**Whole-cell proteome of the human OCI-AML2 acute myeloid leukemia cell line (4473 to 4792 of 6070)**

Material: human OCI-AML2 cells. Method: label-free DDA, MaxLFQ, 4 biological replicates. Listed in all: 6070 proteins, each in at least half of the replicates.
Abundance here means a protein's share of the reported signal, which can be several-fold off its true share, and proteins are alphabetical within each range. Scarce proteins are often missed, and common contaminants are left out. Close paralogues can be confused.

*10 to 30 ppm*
AACS (Acetoacetyl-CoA synthetase) [Q86V21]; ADAM17 (Disintegrin and metalloproteinase domain-containing protein 17) [P78536]; ARIH2 (E3 ubiquitin-protein ligase ARIH2) [O95376]; ATP8B4 (Probable phospholipid-transporting ATPase IM) [Q8TF62]; CCPG1 (Cell cycle progression protein 1) [Q9ULG6]; CETN3 (Centrin-3) [O15182]; CLGN (Calmegin) [O14967]; DERPC (Decreased expression in renal and prostate cancer protein) [P0CG12]; DGAT1 (Diacylglycerol O-acyltransferase 1) [O75907]; DIAPH3 (Protein diaphanous homolog 3) [Q9NSV4]; EEF1A2 (Elongation factor 1-alpha 2) [Q05639].
EIF4E2 (Eukaryotic translation initiation factor 4E type 2) [O60573]; EMC3 (ER membrane protein complex subunit 3) [Q9P0I2]; ETNK1 (Ethanolamine kinase 1) [Q9HBU6]; GFM2 (Ribosome-releasing factor 2, mitochondrial) [Q969S9]; HSH2D (Hematopoietic SH2 domain-containing protein) [Q96JZ2]; INTS11 (Integrator complex subunit 11) [Q5TA45]; LPP (Lipoma-preferred partner) [Q93052]; LRCH1 (Leucine-rich repeat and calponin homology domain-containing protein 1) [Q9Y2L9]; MACROH2A2 (Core histone macro-H2A.2) [Q9P0M6]; MBP (Myelin basic protein) [P02686]; MED18 (Mediator of RNA polymerase II transcription subunit 18) [Q9BUE0].
MED4 (Mediator of RNA polymerase II transcription subunit 4) [Q9NPJ6]; MRPS33 (Small ribosomal subunit protein mS33) [Q9Y291]; NAXD (ATP-dependent (S)-NAD(P)H-hydrate dehydratase) [Q8IW45]; NQO2 (Ribosyldihydronicotinamide dehydrogenase [quinone]) [P16083]; PACS1 (Phosphofurin acidic cluster sorting protein 1) [Q6VY07]; PARP9 (Protein mono-ADP-ribosyltransferase PARP9) [Q8IXQ6]; PDCD2 (Programmed cell death protein 2) [Q16342]; PDLIM2 (PDZ and LIM domain protein 2) [Q96JY6]; PEX16 (Peroxisomal membrane protein PEX16) [Q9Y5Y5]; PHC2 (Polyhomeotic-like protein 2) [Q8IXK0]; PLD1 (Phospholipase D1) [Q13393].
PPFIA3 (Liprin-alpha-3) [O75145]; PPOX (Protoporphyrinogen oxidase) [P50336]; RAB29 (Ras-related protein Rab-7L1) [O14966]; RALGAPB (Ral GTPase-activating protein subunit beta) [Q86X10]; RBBP9 (Serine hydrolase RBBP9) [O75884]; SAMD1 (Sterile alpha motif domain-containing protein 1) [Q6SPF0]; SLC25A40 (Mitochondrial glutathione transporter SLC25A40) [Q8TBP6]; SRBD1 (S1 RNA-binding domain-containing protein 1) [Q8N5C6]; STX3 (Syntaxin-3) [Q13277]; TEX30 (Testis-expressed protein 30) [Q5JUR7]; TIPIN (TIMELESS-interacting protein) [Q9BVW5].
TRIM27 (Zinc finger protein RFP) [P14373]; TWF1 (Twinfilin-1) [Q12792]; UIMC1 (BRCA1-A complex subunit RAP80) [Q96RL1]; WASF1 (Actin-binding protein WASF1) [Q92558]; XPNPEP3 (Xaa-Pro aminopeptidase 3) [Q9NQH7]; ZWILCH (Protein zwilch homolog) [Q9H900].

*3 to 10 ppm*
ABCC1 (Multidrug resistance-associated protein 1) [P33527]; ACBD5 (Acyl-CoA-binding domain-containing protein 5) [Q5T8D3]; ACTR5 (Actin-related protein 5) [Q9H9F9]; ADD3 (Gamma-adducin) [Q9UEY8]; AGO1 (Protein argonaute-1) [Q9UL18]; ALDH1L2 (Mitochondrial 10-formyltetrahydrofolate dehydrogenase) [Q3SY69]; AMPD3 (AMP deaminase 3) [Q01432]; ANK2 (Ankyrin-2) [Q01484]; APTX (Aprataxin) [Q7Z2E3]; ARHGAP26 (Rho GTPase-activating protein 26) [Q9UNA1]; ARHGEF40 (Rho guanine nucleotide exchange factor 40) [Q8TER5]; ARL2BP (ADP-ribosylation factor-like protein 2-binding protein) [Q9Y2Y0]; ARMC10 (Armadillo repeat-containing protein 10) [Q8N2F6]; ASL (Argininosuccinate lyase) [P04424]; ATF2 (Cyclic AMP-dependent transcription factor ATF-2) [P15336].
ATP13A3 (Polyamine-transporting ATPase 13A3) [Q9H7F0]; ATP2C1 (Calcium-transporting ATPase type 2C member 1) [P98194]; ATPAF1 (ATP synthase mitochondrial F1 complex assembly factor 1) [Q5TC12]; ATPAF2 (ATP synthase mitochondrial F1 complex assembly factor 2) [Q8N5M1]; B3GAT3 (Galactosylgalactosylxylosylprotein 3-beta-glucuronosyltransferase 3) [O94766]; BAP1 (Ubiquitin carboxyl-terminal hydrolase BAP1) [Q92560]; BIN1 (Myc box-dependent-interacting protein 1) [O00499]; BLOC1S1 (Biogenesis of lysosome-related organelles complex 1 subunit 1) [P78537]; BLOC1S2 (Biogenesis of lysosome-related organelles complex 1 subunit 2) [Q6QNY1]; BNIP2 (BCL2/adenovirus E1B 19 kDa protein-interacting protein 2) [Q12982]; BORCS6 (BLOC-1-related complex subunit 6) [Q96GS4]; BRD1 (Bromodomain-containing protein 1) [O95696]; C11orf68 (UPF0696 protein C11orf68) [Q9H3H3]; CABIN1 (Calcineurin-binding protein cabin-1) [Q9Y6J0]; CACTIN (Splicing factor Cactin) [Q8WUQ7].
CAMK1D (Calcium/calmodulin-dependent protein kinase type 1D) [Q8IU85]; CANT1 (Soluble calcium-activated nucleotidase 1) [Q8WVQ1]; CAPN12 (Calpain-12) [Q6ZSI9]; CASP8AP2 (CASP8-associated protein 2) [Q9UKL3]; CCDC117 (Coiled-coil domain-containing protein 117) [Q8IWD4]; CDCA5 (Sororin) [Q96FF9]; CDCA7L (Cell division cycle-associated 7-like protein) [Q96GN5]; CDIPT (CDP-diacylglycerol--inositol 3-phosphatidyltransferase) [O14735]; CDYL (Chromodomain Y-like protein) [Q9Y232]; CEP41 (Centrosomal protein of 41 kDa) [Q9BYV8]; CHCHD1 (Small ribosomal subunit protein mS37) [Q96BP2]; CLEC5A (C-type lectin domain family 5 member A) [Q9NY25]; CLN6 (Ceroid-lipofuscinosis neuronal protein 6) [Q9NWW5]; CNST (Consortin) [Q6PJW8]; COQ8B (Atypical kinase COQ8B, mitochondrial) [Q96D53].
CSNK1G2 (Casein kinase I isoform gamma-2) [P78368]; CTU1 (Cytoplasmic tRNA 2-thiolation protein 1) [Q7Z7A3]; DDHD2 (Triacylglycerol hydrolase DDHD2) [O94830]; DDX11 (ATP-dependent DNA helicase DDX11) [Q96FC9]; DDX19B (ATP-dependent RNA helicase DDX19B) [Q9UMR2]; DIPK2A (Divergent protein kinase domain 2A) [Q8NDZ4]; DIS3L (DIS3-like exonuclease 1) [Q8TF46]; DMAC2 (Distal membrane-arm assembly complex protein 2) [Q9NW81]; DNAJC1 (DnaJ homolog subfamily C member 1) [Q96KC8]; DPAGT1 (UDP-N-acetylglucosamine--dolichyl-phosphate N-acetylglucosaminephosphotransferase) [Q9H3H5]; DPCD (Protein DPCD) [Q9BVM2]; DPY19L1 (Protein C-mannosyl-transferase DPY19L1) [Q2PZI1]; DUS1L (tRNA-dihydrouridine(16/17) synthase [NAD(P)(+)]-like) [Q6P1R4]; DYM (Dymeclin) [Q7RTS9]; EARS2 (Nondiscriminating glutamyl-tRNA synthetase EARS2, mitochondrial) [Q5JPH6].
ECD (Protein ecdysoneless homolog) [O95905]; EIF1AX (Eukaryotic translation initiation factor 1A, X-chromosomal) [P47813]; ELOVL5 (Very long chain fatty acid elongase 5) [Q9NYP7]; ELP4 (Elongator complex protein 4) [Q96EB1]; ELP5 (Elongator complex protein 5) [Q8TE02]; ENG (Endoglin) [P17813]; ENO2 (Gamma-enolase) [P09104]; ERGIC2 (Endoplasmic reticulum-Golgi intermediate compartment protein 2) [Q96RQ1]; ERI3 (ERI1 exoribonuclease 3) [O43414]; F8A1 (40-kDa huntingtin-associated protein) [P23610]; FAM210A (Protein FAM210A) [Q96ND0]; FAM98A (Protein FAM98A) [Q8NCA5]; FAM98C (Protein FAM98C) [Q17RN3]; FCF1 (rRNA-processing protein FCF1 homolog) [Q9Y324]; FCGR2A (Low affinity immunoglobulin gamma Fc region receptor II-a) [P12318].
FGFR1OP2 (FGFR1 oncogene partner 2) [Q9NVK5]; FLCN (Folliculin) [Q8NFG4]; FTSJ1 (tRNA (cytidine(32)/guanosine(34)-2'-O)-methyltransferase) [Q9UET6]; FUT8 (Alpha-(1,6)-fucosyltransferase) [Q9BYC5]; FYB1 (FYN-binding protein 1) [O15117]; GOLGA7 (Golgin subfamily A member 7) [Q7Z5G4]; GPCPD1 (Glycerophosphocholine phosphodiesterase GPCPD1) [Q9NPB8]; GTF2H1 (General transcription factor IIH subunit 1) [P32780]; GXYLT1 (Glucoside xylosyltransferase 1) [Q4G148]; H7C417 (CRAL-TRIO domain-containing protein); HAUS4 (HAUS augmin-like complex subunit 4) [Q9H6D7]; HDHD3 (Haloacid dehalogenase-like hydrolase domain-containing protein 3) [Q9BSH5]; HIGD2A (HIG1 domain family member 2A, mitochondrial) [Q9BW72]; HIRA (Protein HIRA) [P54198]; HMCES (Abasic site processing protein HMCES) [Q96FZ2].
HPS3 (BLOC-2 complex member HPS3) [Q969F9]; IGF2BP3 (Insulin-like growth factor 2 mRNA-binding protein 3) [O00425]; IMPACT (Protein IMPACT) [Q9P2X3]; INPP5B (Type II inositol 1,4,5-trisphosphate 5-phosphatase) [P32019]; INTS8 (Integrator complex subunit 8) [Q75QN2]; ITPK1 (Inositol-tetrakisphosphate 1-kinase) [Q13572]; ITPRIP (Inositol 1,4,5-trisphosphate receptor-interacting protein) [Q8IWB1]; IVNS1ABP (Influenza virus NS1A-binding protein) [Q9Y6Y0]; KCNE5 (Potassium voltage-gated channel subfamily E regulatory beta subunit 5) [Q9UJ90]; KDM4A (Lysine-specific demethylase 4A) [O75164]; KDM4B (Lysine-specific demethylase 4B) [O94953]; KHNYN (Protein KHNYN) [O15037]; KIDINS220 (Kinase D-interacting substrate of 220 kDa) [Q9ULH0]; KLC2 (Kinesin light chain 2) [Q9H0B6]; KLF16 (Krueppel-like factor 16) [Q9BXK1].
KLHDC4 (Kelch domain-containing protein 4) [Q8TBB5]; LXN (Latexin) [Q9BS40]; LYSMD2 (LysM and putative peptidoglycan-binding domain-containing protein 2) [Q8IV50]; MAF1 (Repressor of RNA polymerase III transcription MAF1 homolog) [Q9H063]; MARK3 (MAP/microtubule affinity-regulating kinase 3) [P27448]; MAU2 (MAU2 chromatid cohesion factor homolog) [Q9Y6X3]; MED24 (Mediator of RNA polymerase II transcription subunit 24) [O75448]; MED27 (Mediator of RNA polymerase II transcription subunit 27) [Q6P2C8]; MED28 (Mediator of RNA polymerase II transcription subunit 28) [Q9H204]; MED6 (Mediator of RNA polymerase II transcription subunit 6) [O75586]; METTL9 (Protein-L-histidine N-pros-methyltransferase) [Q9H1A3]; MICU2 (Calcium uptake protein 2, mitochondrial) [Q8IYU8]; MIEN1 (Migration and invasion enhancer 1) [Q9BRT3]; MIS12 (Protein MIS12 homolog) [Q9H081]; MOV10 (Helicase MOV-10) [Q9HCE1].
MPDU1 (Mannose-P-dolichol utilization defect 1 protein) [O75352]; MRPL22 (Large ribosomal subunit protein uL22m) [Q9NWU5]; MRPL34 (Large ribosomal subunit protein bL34m) [Q9BQ48]; MRS2 (Magnesium transporter MRS2 homolog, mitochondrial) [Q9HD23]; MRTFA (Myocardin-related transcription factor A) [Q969V6]; MT-ND4 (NADH-ubiquinone oxidoreductase chain 4) [P03905]; MTHFSD (Methenyltetrahydrofolate synthase domain-containing protein) [Q2M296]; MTMR14 (Phosphatidylinositol-3,5-bisphosphate 3-phosphatase MTMR14) [Q8NCE2]; MTMR9 (Myotubularin-related protein 9) [Q96QG7]; MTO1 (5-taurinomethyluridine-[tRNA] synthase subunit MTO1, mitochondrial) [Q9Y2Z2]; MTRR (Methionine synthase reductase) [Q9UBK8]; MVK (Mevalonate kinase) [Q03426]; MYADM (Myeloid-associated differentiation marker) [Q96S97]; MYOF (Myoferlin) [Q9NZM1]; NAAA (N-acylethanolamine-hydrolyzing acid amidase) [Q02083].
NCBP2AS2 (Protein NCBP2AS2) [Q69YL0]; NEDD4 (E3 ubiquitin-protein ligase NEDD4) [P46934]; NEMP1 (Nuclear envelope integral membrane protein 1) [O14524]; NEU1 (Sialidase-1) [Q99519]; NGLY1 (Peptide-N(4)-(N-acetyl-beta-glucosaminyl)asparagine amidase) [Q96IV0]; NME6 (Nucleoside diphosphate kinase 6) [O75414]; NME7 (Nucleoside diphosphate kinase homolog 7) [Q9Y5B8]; NOCT (Nocturnin) [Q9UK39]; NUDT16 (U8 snoRNA-decapping enzyme) [Q96DE0]; NUDT7 (Peroxisomal coenzyme A diphosphatase NUDT7) [P0C024]; NUDT8 (Mitochondrial coenzyme A diphosphatase NUDT8) [Q8WV74]; NUP42 (Nucleoporin NUP42) [O15504]; NXF3 (Nuclear RNA export factor 3) [Q9H4D5]; ODF2 (Outer dense fiber protein 2) [Q5BJF6]; OPLAH (5-oxoprolinase) [O14841].
ORC6 (Origin recognition complex subunit 6) [Q9Y5N6]; OSBPL11 (Oxysterol-binding protein-related protein 11) [Q9BXB4]; OXSM (3-oxoacyl-[acyl-carrier-protein] synthase, mitochondrial) [Q9NWU1]; PARG (Poly(ADP-ribose) glycohydrolase) [Q86W56]; PATJ (InaD-like protein) [Q8NI35]; PCGF6 (Polycomb group RING finger protein 6) [Q9BYE7]; PDK3 ([Pyruvate dehydrogenase (acetyl-transferring)] kinase isozyme 3, mitochondrial) [Q15120]; PDXP (Chronophin) [Q96GD0]; PEX3 (Peroxisomal biogenesis factor 3) [P56589]; PHF2 (Lysine-specific demethylase PHF2) [O75151]; PIGG (GPI ethanolamine phosphate transferase 2, catalytic subunit) [Q5H8A4]; PIK3R2 (Phosphatidylinositol 3-kinase regulatory subunit beta) [O00459]; PNKD (Probable thioesterase PNKD) [Q8N490]; POLG (DNA polymerase subunit gamma-1) [P54098]; POLR3D (DNA-directed RNA polymerase III subunit RPC4) [P05423].
POMK (Protein O-mannose kinase) [Q9H5K3]; PPP6R2 (Serine/threonine-protein phosphatase 6 regulatory subunit 2) [O75170]; PRC1 (Protein regulator of cytokinesis 1) [O43663]; PRKD2 (Serine/threonine-protein kinase D2) [Q9BZL6]; PRSS21 (Testisin) [Q9Y6M0]; PUDP (Pseudouridine-5'-phosphatase) [Q08623]; PYROXD1 (Pyridine nucleotide-disulfide oxidoreductase domain-containing protein 1) [Q8WU10]; R3HDM1 (R3H domain-containing protein 1) [Q15032]; RAB43 (Ras-related protein Rab-43) [Q86YS6]; RABL2B/RABL2A (Rab-like protein 2B) [Q9UNT1]; RAD51 (DNA repair protein RAD51 homolog 1) [Q06609]; RAMAC (RNA guanine-N7 methyltransferase activating subunit) [Q9BTL3]; RANGRF (Ran guanine nucleotide release factor) [Q9HD47]; RBIS (Ribosomal biogenesis factor) [Q8N0T1]; RBM15B (Putative RNA-binding protein 15B) [Q8NDT2].
RBMXL1 (RNA binding motif protein, X-linked-like-1) [Q96E39]; RETREG3 (Reticulophagy regulator 3) [Q86VR2]; RFX1 (MHC class II regulatory factor RFX1) [P22670]; RFX5 (DNA-binding protein RFX5) [P48382]; RICTOR (Rapamycin-insensitive companion of mTOR) [Q6R327]; RIOX2 (Ribosomal oxygenase 2) [Q8IUF8]; RMND1 (Required for meiotic nuclear division protein 1 homolog) [Q9NWS8]; RNF138 (E3 ubiquitin-protein ligase RNF138) [Q8WVD3]; RPUSD3 (Mitochondrial mRNA pseudouridine synthase RPUSD3) [Q6P087]; RRAGA/RRAGB (Ras-related GTP-binding protein A) [Q7L523]; RSL24D1 (Probable ribosome biogenesis protein RLP24) [Q9UHA3]; RUSF1 (RUS family member 1) [Q96GQ5]; SBF1 (Myotubularin-related protein 5) [O95248]; SDR39U1 (Epimerase family protein SDR39U1) [Q9NRG7]; SELENOO (Protein adenylyltransferase SelO, mitochondrial) [Q9BVL4].
SENP7 (Sentrin-specific protease 7) [Q9BQF6]; SGF29 (SAGA-associated factor 29) [Q96ES7]; SHCBP1 (SHC SH2 domain-binding protein 1) [Q8NEM2]; SHPRH (E3 ubiquitin-protein ligase SHPRH) [Q149N8]; SIGLEC12 (Sialic acid-binding Ig-like lectin 12) [Q96PQ1]; SIRT5 (NAD-dependent protein deacylase sirtuin-5, mitochondrial) [Q9NXA8]; SIRT6 (NAD-dependent protein deacylase sirtuin-6) [Q8N6T7]; SLC38A5 (Sodium-coupled neutral amino acid transporter 5) [Q8WUX1]; SLC39A11 (Zinc transporter ZIP11) [Q8N1S5]; SLC39A7 (Zinc transporter SLC39A7) [Q92504]; SMG7 (Nonsense-mediated mRNA decay factor SMG7) [Q92540]; SNX18 (Sorting nexin-18) [Q96RF0]; SP2 (Transcription factor Sp2) [Q02086]; SPAST (Spastin) [Q9UBP0]; SRC (Proto-oncogene tyrosine-protein kinase Src) [P12931].
STEEP1 (STING ER exit protein) [Q9H5V9]; STK17B (Serine/threonine-protein kinase 17B) [O94768]; STK3 (Serine/threonine-protein kinase 3) [Q13188]; STK38L (Serine/threonine-protein kinase 38-like) [Q9Y2H1]; STRIP1 (Striatin-interacting protein 1) [Q5VSL9]; STX6 (Syntaxin-6) [O43752]; TADA3 (Transcriptional adapter 3) [O75528]; TAF7 (Transcription initiation factor TFIID subunit 7) [Q15545]; TAF8 (Transcription initiation factor TFIID subunit 8) [Q7Z7C8]; TANK (TRAF family member-associated NF-kappa-B activator) [Q92844]; TBC1D24 (TBC1 domain family member 24) [Q9ULP9]; TCF3 (Transcription factor E2-alpha) [P15923]; TDRD3 (Tudor domain-containing protein 3) [Q9H7E2]; TFB1M (Dimethyladenosine transferase 1, mitochondrial) [Q8WVM0]; TFDP1 (Transcription factor Dp-1) [Q14186].
TGS1 (Trimethylguanosine synthase) [Q96RS0]; THG1L (Probable tRNA(His) guanylyltransferase) [Q9NWX6]; TIMM17A (Mitochondrial import inner membrane translocase subunit Tim17-A) [Q99595]; TMBIM6 (Bax inhibitor 1) [P55061]; TMEM167A (Protein kish-A) [Q8TBQ9]; TMPPE (Transmembrane protein with metallophosphoesterase domain) [Q6ZT21]; TMUB1 (Transmembrane and ubiquitin-like domain-containing protein 1) [Q9BVT8]; TOP3A (DNA topoisomerase 3-alpha) [Q13472]; TRAF6 (TNF receptor-associated factor 6) [Q9Y4K3]; TRAM1 (Translocating chain-associated membrane protein 1) [Q15629]; TRAPPC4 (Trafficking protein particle complex subunit 4) [Q9Y296]; TRERF1 (Transcriptional-regulating factor 1) [Q96PN7]; TRIT1 (tRNA dimethylallyltransferase) [Q9H3H1]; TRUB1 (Pseudouridylate synthase TRUB1) [Q8WWH5]; TSC2 (Tuberin) [P49815].
TSSC4 (U5 small nuclear ribonucleoprotein TSSC4) [Q9Y5U2]; TTC9C (Tetratricopeptide repeat protein 9C) [Q8N5M4]; TUT1 (Speckle targeted PIP5K1A-regulated poly(A) polymerase) [Q9H6E5]; UBAC1 (Ubiquitin-associated domain-containing protein 1) [Q9BSL1]; UBL7 (Ubiquitin-like protein 7) [Q96S82]; UNG (Uracil-DNA glycosylase) [P13051]; UQCC4 (Ubiquinol-cytochrome c reductase complex assembly factor 4) [Q4G0I0]; UQCC6 (Ubiquinol-cytochrome c reductase complex assembly factor 6) [Q69YU5]; USP32 (Ubiquitin carboxyl-terminal hydrolase 32) [Q8NFA0]; UVRAG (UV radiation resistance-associated gene protein) [Q9P2Y5]; UXS1 (UDP-glucuronic acid decarboxylase 1) [Q8NBZ7]; VMP1 (Vacuole membrane protein 1) [Q96GC9]; VPS13B (Intermembrane lipid transfer protein VPS13B) [Q7Z7G8]; VPS41 (Vacuolar protein sorting-associated protein 41 homolog) [P49754]; VRK2 (Serine/threonine-protein kinase VRK2) [Q86Y07].
VRK3 (Serine/threonine-protein kinase VRK3) [Q8IV63]; WBP4 (WW domain-binding protein 4) [O75554]; WDR89 (WD repeat-containing protein 89) [Q96FK6]; WDSUB1 (WD repeat, SAM and U-box domain-containing protein 1) [Q8N9V3]; YIPF5 (Protein YIPF5) [Q969M3]; YRDC (Threonylcarbamoyl-AMP synthase) [Q86U90]; ZBTB33 (Transcriptional regulator Kaiso) [Q86T24]; ZBTB7B (Zinc finger and BTB domain-containing protein 7B) [O15156]; ZBTB8OS (Protein archease) [Q8IWT0]; ZC3H7B (Zinc finger CCCH domain-containing protein 7B) [Q9UGR2]; ZFAND5 (AN1-type zinc finger protein 5) [O76080]; ZNF521 (Zinc finger protein 521) [Q96K83]; ZNF574 (Zinc finger protein 574) [Q6ZN55]; ZNF592 (Zinc finger protein 592) [Q92610]; ZNFX1 (NFX1-type zinc finger-containing protein 1) [Q9P2E3].